== Felis catus DCTN1, Dynactin subunit 1 ==

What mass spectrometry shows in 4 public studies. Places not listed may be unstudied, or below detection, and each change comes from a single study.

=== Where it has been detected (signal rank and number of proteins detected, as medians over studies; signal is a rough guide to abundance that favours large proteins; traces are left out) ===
connective tissue [no. 160 of 1800 (1 study)]
brain [no. 210 of 1300 (1 study)]
renal cortex [no. 440 of 2600 (1 study)]
renal medulla [no. 540 of 2400 (1 study)]
oocytes [no. 880 of 3200 (1 study)]
skeletal muscle [no. 1400 of 2100 (1 study)]